# PP_5165 Lipoprotein, putative, Pseudomonas putida

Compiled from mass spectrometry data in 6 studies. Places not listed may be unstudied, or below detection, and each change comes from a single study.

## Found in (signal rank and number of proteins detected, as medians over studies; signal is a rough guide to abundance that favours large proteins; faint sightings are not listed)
• cultured cells: #1100 of 1900 (6 studies, 640 to 1200)

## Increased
• cells of engineered Pseudomonas putida KT2440 strains; evolved strain LSM1 vs parental strain JE3692, both in glucose minimal medium: 2.5× (n=4)
• cells of engineered Pseudomonas putida KT2440 strains; evolved strain LSM1 vs parental strain JE3692, both in high sugar mixture medium: 3.3× (n=4)
• cells of engineered Pseudomonas putida KT2440 strains; high sugar mixture vs glucose minimal medium, evolved strain LSM1: 3.9× (n=4)

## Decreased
• Pseudomonas putida KT2440 wild-type strain cultures; acetate vs glucose as carbon source: 6.7× (n=3)
• Pseudomonas putida KT2440 engineered strain 2595; 48 h vs 8 h in deepwell plates: 2.5× (n=3)